Title: Protein abundance in the lung of saline-treated adult male C57BL/6 mice (rows 1–309 of 1859)

Whole lungs were taken from adult male C57BL/6 mice that received saline, serving as the control group in a study of LPS-induced acute lung injury. The lung combines alveolar epithelium, airway cells, vascular endothelium, smooth muscle and resident immune cells, and it holds a large volume of blood.

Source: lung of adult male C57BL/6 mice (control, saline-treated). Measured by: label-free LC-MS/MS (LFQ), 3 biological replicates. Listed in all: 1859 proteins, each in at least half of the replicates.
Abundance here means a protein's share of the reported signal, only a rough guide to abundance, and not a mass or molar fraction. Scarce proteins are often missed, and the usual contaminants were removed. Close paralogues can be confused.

rank,gene,accession,protein,abundance (ppm),detected in
1,Hba,P01942,Hemoglobin subunit alpha,92000,3/3
2,Hbb-bs,A8DUK4,Beta-globin,68000,3/3
3,Hist1h2bp/H2bc12/H2bc3/…,Q8CGP2,Histone H2B type 1-P,43000,3/3
4,Actg1,P63260,"Actin, cytoplasmic 2",43000,3/3
5,H4c1,P62806,Histone H4,38000,3/3
6,H3c2/H3c1/H3-3a/…,P84228,Histone H3.2,34000,3/3
7,H2ax,P27661,Histone H2AX,28000,3/3
8,Cbr2,P08074,Carbonyl reductase [NADPH] 2,27000,3/3
9,Alb,P07724,Albumin,20000,3/3
10,H1-2,P15864,Histone H1.2,15000,3/3
11,Scgb1a1,Q06318,Uteroglobin,14000,3/3
12,Ywhaz,P63101,14-3-3 protein zeta/delta,11000,3/3
13,Prdx6,O08709,Peroxiredoxin-6,7000,3/3
14,H1-3,P43277,Histone H1.3,6900,3/3
15,Tmsb4x,P20065,Thymosin beta-4,6400,2/3
16,Ager,Q62151,Advanced glycosylation end product-specific receptor,6000,3/3
17,Vim,P20152,Vimentin,5200,3/3
18,Ppia,P17742,Peptidyl-prolyl cis-trans isomerase A,5100,3/3
19,Inmt,P40936,Indolethylamine N-methyltransferase,4700,3/3
20,H2ac21,Q64522,Histone H2A type 2-B,4500,3/3
21,Aldh1a1,P24549,Aldehyde dehydrogenase 1A1,4400,3/3
22,Actc1/Acta1,P68033,"Actin, alpha cardiac muscle 1",4200,3/3
23,Anxa5,P48036,Annexin A5,4000,3/3
24,Eef1a1,P10126,Elongation factor 1-alpha 1,3900,3/3
25,Gstm2,P15626,Glutathione S-transferase Mu 2,3900,3/3
26,Msn,P26041,Moesin,3900,3/3
27,Slc25a5,P51881,ADP/ATP translocase 2,3900,3/3
28,Tpm3-rs7,D3Z2H9,"Tropomyosin 3, related sequence 7",3800,3/3
29,Cav1,P49817,Caveolin-1,3700,3/3
30,Atp5f1a,Q03265,"ATP synthase F(1) complex subunit alpha, mitochondrial",3600,3/3
31,Prdx1,P35700,Peroxiredoxin-1,3600,3/3
32,S100a6,P14069,Protein S100-A6,3600,3/3
33,Gstm1,P10649,Glutathione S-transferase Mu 1,3500,3/3
34,Cavin1,O54724,Caveolae-associated protein 1,3500,3/3
35,Anxa2,P07356,Annexin A2,3400,3/3
36,Tuba1a/Tuba3a,P68369,Tubulin alpha-1A chain,3300,3/3
37,H1-0,P10922,Histone H1.0,3200,3/3
38,Selenbp1/Selenbp2,P17563,Methanethiol oxidase,3100,3/3
39,Myl6,Q60605,Myosin light polypeptide 6,3100,3/3
40,Cd36,Q08857,Platelet glycoprotein 4,3000,3/3
41,Sfn,O70456,14-3-3 protein sigma,2800,3/3
42,Ahnak,E9Q616,AHNAK nucleoprotein,2800,3/3
43,Sec14l3,Q5SQ27,SEC14-like 3 (S. cerevisiae),2800,3/3
44,Gapdh,P16858,Glyceraldehyde-3-phosphate dehydrogenase,2700,3/3
45,Tpm4,Q6IRU2,Tropomyosin alpha-4 chain,2600,3/3
46,Aldh2,P47738,"Aldehyde dehydrogenase, mitochondrial",2400,3/3
47,H1-4,P43274,Histone H1.4,2400,3/3
48,Ehd2,Q8BH64,EH domain-containing protein 2,2400,3/3
49,Myh9,Q8VDD5,Myosin-9,2400,3/3
50,Mug1,P28665,Murinoglobulin-1,2300,3/3
51,Dpysl2,O08553,Dihydropyrimidinase-related protein 2,2300,3/3
52,Krt8,P11679,"Keratin, type II cytoskeletal 8",2200,3/3
53,Crip2,Q9DCT8,Cysteine-rich protein 2,2200,3/3
54,Emp2,O88662,Epithelial membrane protein 2,2200,3/3
55,Tubb4b,P68372,Tubulin beta-4B chain,2200,3/3
56,Serpina1e,Q00898,Alpha-1-antitrypsin 1-5,2100,3/3
57,Vcl,Q64727,Vinculin,2100,3/3
58,Hspa8,P63017,Heat shock cognate 71 kDa protein,2000,3/3
59,Rac1/Rac3,P63001,Ras-related C3 botulinum toxin substrate 1,1900,3/3
60,Tpm1,F8WID5,"Tropomyosin 1, alpha",1900,3/3
61,Prep,Q9QUR6,Prolyl endopeptidase,1900,3/3
62,Lamb2,Q61292,Laminin subunit beta-2,1800,3/3
63,Rap1a,P62835,Ras-related protein Rap-1A,1800,3/3
64,H1-5,P43276,Histone H1.5,1800,3/3
65,Ces1d,Q8VCT4,Carboxylesterase 1D,1800,3/3
66,Ywhae,P62259,14-3-3 protein epsilon,1700,3/3
67,Cavin2,Q63918,Caveolae-associated protein 2,1700,3/3
68,Aldoa,P05064,Fructose-bisphosphate aldolase A,1600,3/3
69,Atp5f1b,P56480,"ATP synthase F(1) complex catalytic subunit beta, mitochondrial",1600,3/3
70,Prdx2,Q61171,Peroxiredoxin-2,1600,3/3
71,Tpm2,A2AIM4,"Tropomyosin 2, beta",1500,3/3
72,Lmna,P48678,Prelamin-A/C,1500,3/3
73,Pxn,Q8VI36,Paxillin,1500,3/3
74,Sftpb,P50405,Pulmonary surfactant-associated protein B,1500,3/3
75,Ca2,P00920,Carbonic anhydrase 2,1500,3/3
76,Aqp1,Q02013,Aquaporin-1,1400,3/3
77,Hsp90ab1,P11499,Heat shock protein HSP 90-beta,1400,3/3
78,Mdh1,P14152,"Malate dehydrogenase, cytoplasmic",1400,3/3
79,Myh6/Myh7,Q02566,Myosin-6,1400,3/3
80,Tmt1a,Q8C6B0,Methyltransferase like 7A1,1400,3/3
81,Txn,P10639,Thioredoxin,1300,3/3
82,Myl12a,Q6ZWQ9,"Myosin, light chain 12A, regulatory, non-sarcomeric",1300,3/3
83,Calr,P14211,Calreticulin,1300,3/3
84,Apoa1,Q00623,Apolipoprotein A-I,1300,3/3
85,Gsta3,P30115,Glutathione S-transferase A3,1300,3/3
86,Krt19,P19001,"Keratin, type I cytoskeletal 19",1300,3/3
87,Fmo2,Q8K2I3,Dimethylaniline monooxygenase [N-oxide-forming] 2,1300,3/3
88,Tagln2,Q9WVA4,Transgelin-2,1200,3/3
89,Pfn1,P62962,Profilin-1,1200,3/3
90,Pdia3,P27773,Protein disulfide-isomerase A3,1200,3/3
91,Hnrnpk,B2M1R6,Heterogeneous nuclear ribonucleoprotein K,1200,3/3
92,Mdh2,P08249,"Malate dehydrogenase, mitochondrial",1200,3/3
93,Tuba1b,P05213,Tubulin alpha-1B chain,1200,3/3
94,Myh14,Q6URW6,Myosin-14,1200,3/3
95,Pkm,P52480,Pyruvate kinase PKM,1200,3/3
96,Uba52/Rps27a/Ubb/…,P62984,Ubiquitin-ribosomal protein eL40 fusion protein,1200,3/3
97,Anxa3,O35639,Annexin A3,1200,3/3
98,Fhl1,P97447,Four and a half LIM domains protein 1,1200,3/3
99,Cfl1,P18760,Cofilin-1,1100,3/3
100,Myo1c,Q9WTI7,Unconventional myosin-Ic,1100,3/3
101,Flna,Q8BTM8,Filamin-A,1100,3/3
102,Hspa5,P20029,Endoplasmic reticulum chaperone BiP,1100,3/3
103,Dstn,Q9R0P5,Destrin,1100,3/3
104,Gprc5a,Q8BHL4,Retinoic acid-induced protein 3,1000,3/3
105,Ldha,P06151,L-lactate dehydrogenase A chain,1000,3/3
106,Gnb1,P62874,Guanine nucleotide-binding protein G(I)/G(S)/G(T) subunit beta-1,1000,3/3
107,Rab1a,Q5SW88,small monomeric GTPase,1000,3/3
108,Eef2,P58252,Elongation factor 2,1000,3/3
109,Myh11,A0A338P6K2,Myosin-11,1000,3/3
110,H2az2/H2az1,Q3THW5,Histone H2A.V,1000,3/3
111,Ogn,Q62000,Mimecan,980,3/3
112,Sptan1,A3KGU7,"Spectrin alpha chain, non-erythrocytic 1",960,3/3
113,P4hb,P09103,Protein disulfide-isomerase,960,3/3
114,Gsn,P13020,Gelsolin,940,3/3
115,Cox5a,P12787,"Cytochrome c oxidase subunit 5A, mitochondrial",940,3/3
116,Tln1,P26039,Talin-1,940,3/3
117,Utrn,E9Q6R7,Utrophin,940,3/3
118,Sptbn1,Q62261,"Spectrin beta chain, non-erythrocytic 1",940,3/3
119,Eno1,P17182,Alpha-enolase,930,3/3
120,Actn4,P57780,Alpha-actinin-4,930,3/3
121,Cs,Q9CZU6,"Citrate synthase, mitochondrial",920,3/3
122,Plec,Q9QXS1,Plectin,920,3/3
123,Cdc42,P60766,Cell division control protein 42 homolog,910,3/3
124,Gdi2,Q61598,Rab GDP dissociation inhibitor beta,890,3/3
125,Gnai2,P08752,Guanine nucleotide-binding protein G(i) subunit alpha-2,880,3/3
126,Prdx5,P99029,"Peroxiredoxin-5, mitochondrial",880,3/3
127,Tf,Q921I1,Serotransferrin,880,3/3
128,Nherf2,Q9JHL1,Na(+)/H(+) exchange regulatory cofactor NHE-RF2,880,3/3
129,Tppp3,Q9CRB6,Tubulin polymerization-promoting protein family member 3,870,3/3
130,S100a11,P50543,Protein S100-A11,860,3/3
131,Des,P31001,Desmin,860,3/3
132,Cyp2f2,P33267,Cytochrome P450 2F2,850,3/3
133,Ezr,P26040,Ezrin,840,3/3
134,Cyb5r3,Q9DCN2,NADH-cytochrome b5 reductase 3,840,3/3
135,Hnrnpa0,Q9CX86,Heterogeneous nuclear ribonucleoprotein A0,830,3/3
136,Hspe1,Q64433,"10 kDa heat shock protein, mitochondrial",830,3/3
137,Anxa6,P14824,Annexin A6,830,3/3
138,Serpina3k,P07759,Serine protease inhibitor A3K,830,3/3
139,Anxa1,P10107,Annexin A1,820,3/3
140,Hsp90aa1,P07901,Heat shock protein HSP 90-alpha,810,3/3
141,Pakap,O54931,PALM2-AKAP2 fusion protein,810,3/3
142,Fabp5,Q05816,Fatty acid-binding protein 5,800,3/3
143,Ywhag,P61982,14-3-3 protein gamma,800,3/3
144,Slc25a3,Q8VEM8,Solute carrier family 25 member 3,800,3/3
145,Tubb5,P99024,Tubulin beta-5 chain,800,3/3
146,Tkt,P40142,Transketolase,790,3/3
147,Taldo1,Q93092,Transaldolase,790,3/3
148,Hnrnpa2b1,O88569,Heterogeneous nuclear ribonucleoproteins A2/B1,790,3/3
149,Nme2,Q01768,Nucleoside diphosphate kinase B,790,3/3
150,Idh1,O88844,Isocitrate dehydrogenase [NADP] cytoplasmic,780,3/3
151,Tns1,E9Q0S6,Tensin-1,770,3/3
152,Rps9,Q6ZWN5,Small ribosomal subunit protein uS4,760,3/3
153,Ctnna1,P26231,Catenin alpha-1,760,3/3
154,Coro1a,O89053,Coronin-1A,760,3/3
155,Ehd4,Q9EQP2,EH domain-containing protein 4,760,3/3
156,Hnrnpu,Q8VEK3,Heterogeneous nuclear ribonucleoprotein U,760,3/3
157,Tpi1,P17751,Triosephosphate isomerase,760,3/3
158,Ckap4,Q8BMK4,Cytoskeleton-associated protein 4,750,3/3
159,Pzp,Q61838,Pregnancy zone protein,750,3/3
160,Lum,P51885,Lumican,750,3/3
161,Cltc,Q68FD5,Clathrin heavy chain 1,750,3/3
162,Idh2,P54071,"Isocitrate dehydrogenase [NADP], mitochondrial",750,3/3
163,Slc25a4,P48962,ADP/ATP translocase 1,740,3/3
164,S100a9,P31725,Protein S100-A9,740,3/3
165,Mfap4,Q9D1H9,Microfibril-associated glycoprotein 4,740,3/3
166,Serpina1a/Serpina1c,P07758,Alpha-1-antitrypsin 1-1,730,3/3
167,Hsd11b1,P50172,11-beta-hydroxysteroid dehydrogenase 1,730,3/3
168,Ptms,Q9D0J8,Parathymosin,720,3/3
169,Akr1b1,P45376,Aldo-keto reductase family 1 member B1,720,3/3
170,Park7,Q99LX0,Parkinson disease protein 7 homolog,720,3/3
171,Rps4x,P62702,Small ribosomal subunit protein eS4,720,3/3
172,Fmo1,P50285,Flavin-containing monooxygenase 1,710,3/3
173,Ace,P09470,Angiotensin-converting enzyme,710,3/3
174,Etfb,Q9DCW4,Electron transfer flavoprotein subunit beta,710,3/3
175,Hsp90b1,P08113,Endoplasmin,700,3/3
176,Mgst1,Q91VS7,Microsomal glutathione S-transferase 1,700,3/3
177,Cyp4b1,Q64462,Cytochrome P450 4B1,690,3/3
178,Adh1,P00329,Alcohol dehydrogenase 1,690,3/3
179,Rpl13,P47963,Large ribosomal subunit protein eL13,680,3/3
180,Ube2v1/Ube2v2,Q9CZY3,Ubiquitin-conjugating enzyme E2 variant 1,680,3/3
181,Hnrnpd,Q60668,Heterogeneous nuclear ribonucleoprotein D0,680,3/3
182,Mtrex,Q9CZU3,Exosome RNA helicase MTR4,680,3/3
183,Clic5,Q8BXK9,Chloride intracellular channel protein 5,680,3/3
184,Rhoa,Q9QUI0,Transforming protein RhoA,670,3/3
185,Got2,P05202,"Aspartate aminotransferase, mitochondrial",670,3/3
186,Itgb1,P09055,Integrin beta-1,670,3/3
187,Hspd1,P63038,"60 kDa heat shock protein, mitochondrial",670,3/3
188,Lyz2/Lyz1,P08905,Lysozyme C-2,670,3/3
189,Vdac2,Q60930,Non-selective voltage-gated ion channel VDAC2,670,3/3
190,Cap1,P40124,Adenylyl cyclase-associated protein 1,660,3/3
191,Eif5a/Eif5a2,P63242,Eukaryotic translation initiation factor 5A-1,660,3/3
192,Rps26,P62855,Small ribosomal subunit protein eS26,660,3/3
193,Rtn1,Q8K0T0,Reticulon-1,660,3/3
194,Rps3,P62908,Small ribosomal subunit protein uS3,660,3/3
195,Ldhb,P16125,L-lactate dehydrogenase B chain,650,3/3
196,Hspb1,P14602,Heat shock protein beta-1,650,3/3
197,Lgals1,P16045,Galectin-1,650,3/3
198,Hsd17b11,Q9EQ06,Estradiol 17-beta-dehydrogenase 11,650,3/3
199,Acat1,Q8QZT1,"Acetyl-CoA acetyltransferase, mitochondrial",640,3/3
200,Tagln,P37804,Transgelin,640,3/3
201,Ehd1,Q9WVK4,EH domain-containing protein 1,640,3/3
202,Clic4,Q9QYB1,Chloride intracellular channel protein 4,640,3/3
203,Cycs,P62897,"Cytochrome c, somatic",640,3/3
204,Sh3bgrl3,Q91VW3,SH3 domain-binding glutamic acid-rich-like protein 3,630,3/3
205,Serpinb6,Q60854,Serpin B6,630,3/3
206,Arhgap1,Q5FWK3,Rho GTPase-activating protein 1,630,3/3
207,Vcp,Q01853,Transitional endoplasmic reticulum ATPase,620,3/3
208,Rpl35a,O55142,Large ribosomal subunit protein eL33,620,3/3
209,Hsd17b4,P51660,Peroxisomal multifunctional enzyme type 2,620,3/3
210,Rps15a,P62245,Small ribosomal subunit protein uS8,620,3/3
211,Sftpa1,P35242,Pulmonary surfactant-associated protein A,610,3/3
212,Bcam,Q9R069,Basal cell adhesion molecule,610,3/3
213,Pdia6,Q922R8,Protein disulfide-isomerase A6,610,3/3
214,Macroh2a1,Q9QZQ8,Core histone macro-H2A.1,610,3/3
215,Vat1,Q62465,Synaptic vesicle membrane protein VAT-1 homolog,610,3/3
216,Ephx1,Q9D379,Epoxide hydrolase 1,610,3/3
217,Canx,P35564,Calnexin,600,3/3
218,Rps16,P14131,Small ribosomal subunit protein uS9,600,3/3
219,Mif,P34884,Macrophage migration inhibitory factor,600,3/3
220,Bgn,P28653,Biglycan,600,3/3
221,Anxa11,P97384,Annexin A11,590,3/3
222,Rpl6,P47911,Large ribosomal subunit protein eL6,590,3/3
223,Wdr1,O88342,WD repeat-containing protein 1,590,3/3
224,Pgd,Q9DCD0,"6-phosphogluconate dehydrogenase, decarboxylating",580,3/3
225,Rras,P10833,Ras-related protein R-Ras,580,3/3
226,Ran,P62827,GTP-binding nuclear protein Ran,580,3/3
227,Anxa4,P97429,Annexin A4,580,3/3
228,Fasn,P19096,Fatty acid synthase,570,3/3
229,Cox6c,Q9CPQ1,Cytochrome c oxidase subunit 6C,570,3/3
230,Gpi,P06745,Glucose-6-phosphate isomerase,570,3/3
231,Ckb,Q04447,Creatine kinase B-type,570,3/3
232,Ppib,P24369,Peptidyl-prolyl cis-trans isomerase B,570,3/3
233,Myl4,P09541,Myosin light chain 4,570,3/3
234,Calm3/Calm2/Calm1/…,P0DP28,Calmodulin-3,570,3/3
235,Lmnb1,P14733,Lamin-B1,570,3/3
236,Acadl,P51174,"Long-chain specific acyl-CoA dehydrogenase, mitochondrial",570,3/3
237,Vdac1,Q60932,Non-selective voltage-gated ion channel VDAC1,560,3/3
238,Rps13,P62301,Small ribosomal subunit protein uS15,560,3/3
239,Gng12,Q9DAS9,Guanine nucleotide-binding protein G(I)/G(S)/G(O) subunit gamma-12,550,3/3
240,Arpc4,P59999,Actin-related protein 2/3 complex subunit 4,550,3/3
241,Ttn,A2ASS6,Titin,550,3/3
242,Rpl14,Q9CR57,Large ribosomal subunit protein eL14,550,3/3
243,Parva,Q9EPC1,Alpha-parvin,550,3/3
244,Icam1,P13597,Intercellular adhesion molecule 1,550,3/3
245,Cat,P24270,Catalase,550,3/3
246,Arf1/Arf3,P84078,ADP-ribosylation factor 1,550,3/3
247,Atp5f1c,Q91VR2,"ATP synthase F(1) complex subunit gamma, mitochondrial",550,3/3
248,Krt7,Q9DCV7,"Keratin, type II cytoskeletal 7",540,3/3
249,S100a13,P97352,Protein S100-A13,540,3/3
250,Gnb2,P62880,Guanine nucleotide-binding protein G(I)/G(S)/G(T) subunit beta-2,540,3/3
251,Arpc5,Q9CPW4,Actin-related protein 2/3 complex subunit 5,540,3/3
252,Cyb5a,P56395,Cytochrome b5,530,3/3
253,Csrp1,P97315,Cysteine and glycine-rich protein 1,530,3/3
254,Cldn18,P56857,Claudin-18,530,3/3
255,Hpx,Q91X72,Hemopexin,530,3/3
256,Rpl28,P41105,Large ribosomal subunit protein eL28,530,3/3
257,Ppl,Q9R269,Periplakin,520,3/3
258,Pgk1,P09411,Phosphoglycerate kinase 1,520,3/3
259,Rab11b/Rab11a,P46638,Ras-related protein Rab-11B,520,3/3
260,Ywhab,Q9CQV8,14-3-3 protein beta/alpha,520,3/3
261,Rpl8,P62918,Large ribosomal subunit protein uL2,520,3/3
262,Rpl19,P84099,Large ribosomal subunit protein eL19,520,3/3
263,Atp5pb,Q9CQQ7,"ATP synthase peripheral stalk subunit b, mitochondrial",510,3/3
264,Arpc3,Q9JM76,Actin-related protein 2/3 complex subunit 3,510,3/3
265,Gsto1,O09131,Glutathione S-transferase omega-1,510,3/3
266,Dync1h1,Q9JHU4,Cytoplasmic dynein 1 heavy chain 1,510,3/3
267,Rab6a/Rab6b,P35279,Ras-related protein Rab-6A,510,3/3
268,Xdh,Q00519,Xanthine dehydrogenase/oxidase,500,3/3
269,Ptbp1,P17225,Polypyrimidine tract-binding protein 1,500,3/3
270,Rps25,P62852,Small ribosomal subunit protein eS25,500,3/3
271,Rps7,P62082,Small ribosomal subunit protein eS7,500,3/3
272,Lasp1,Q61792,LIM and SH3 domain protein 1,490,3/3
273,Rps10,P63325,Small ribosomal subunit protein eS10,490,3/3
274,Rps11,P62281,Small ribosomal subunit protein uS17,490,3/3
275,Npm1,Q61937,Nucleophosmin,480,3/3
276,Atp2a2,O55143,Sarcoplasmic/endoplasmic reticulum calcium ATPase 2,480,3/3
277,Rps3a,P97351,Small ribosomal subunit protein eS1,480,3/3
278,Cald1,Q8VCQ8,Caldesmon 1,480,3/3
279,Aco2,Q99KI0,"Aconitate hydratase, mitochondrial",480,3/3
280,Hpgd,Q8VCC1,15-hydroxyprostaglandin dehydrogenase [NAD(+)],480,3/3
281,Capzb,A2AMW0,F-actin-capping protein subunit beta,470,3/3
282,Hmgb1,P63158,High mobility group protein B1,470,3/3
283,Pebp1,P70296,Phosphatidylethanolamine-binding protein 1,470,3/3
284,Arhgdia,Q99PT1,Rho GDP-dissociation inhibitor 1,470,3/3
285,Atp1a1,Q8VDN2,Sodium/potassium-transporting ATPase subunit alpha-1,460,3/3
286,Gclm,O09172,Glutamate--cysteine ligase regulatory subunit,460,3/3
287,Rpsa,P14206,Small ribosomal subunit protein uS2,460,3/3
288,Iqgap1,Q9JKF1,Ras GTPase-activating-like protein IQGAP1,460,3/3
289,Ilk,O55222,Scaffold protein ILK,460,3/3
290,Sntb2,Q61235,Beta-2-syntrophin,460,3/3
291,Tspan8,Q8R3G9,Tetraspanin-8,460,3/3
292,Hnrnpf,Q9Z2X1,Heterogeneous nuclear ribonucleoprotein F,460,3/3
293,Rpl32,P62911,Large ribosomal subunit protein eL32,460,3/3
294,Aldh6a1,Q9EQ20,"Methylmalonate-semialdehyde/malonate-semialdehyde dehydrogenase [acylating], mitochondrial",460,3/3
295,Rpl18,P35980,Large ribosomal subunit protein eL18,450,3/3
296,Sod1,P08228,Superoxide dismutase [Cu-Zn],450,3/3
297,Ap2b1,Q9DBG3,AP-2 complex subunit beta,450,3/3
298,Rpl31,P62900,Large ribosomal subunit protein eL31,450,3/3
299,Rab5c,P35278,Ras-related protein Rab-5C,450,3/3
300,Septin7,O55131,Septin-7,450,3/3
301,Rdx,P26043,Radixin,450,3/3
302,Slc4a1,P04919,Band 3 anion transport protein,440,3/3
303,Cotl1,Q9CQI6,Coactosin-like protein,440,3/3
304,Lypla1,P97823,Acyl-protein thioesterase 1,440,3/3
305,Uqcrc1,Q9CZ13,"Cytochrome b-c1 complex subunit 1, mitochondrial",440,3/3
306,Srsf2,Q62093,Serine/arginine-rich splicing factor 2,440,3/3
307,Rpl10a,P53026,Large ribosomal subunit protein uL1,440,3/3
308,Dlst,Q9D2G2,"Dihydrolipoyllysine-residue succinyltransferase component of 2-oxoglutarate dehydrogenase complex, mitochondrial",440,3/3
309,Capza2,P47754,F-actin-capping protein subunit alpha-2,440,3/3

Hemoglobin chains and albumin rank near the top, reflecting the blood that the lung retains. Lung-characteristic proteins such as the club-cell secretory protein uteroglobin (Scgb1a1), the alveolar type I cell marker Ager and caveolae components (Cav1, Cavin1) are prominent alongside histones and cytoskeletal proteins.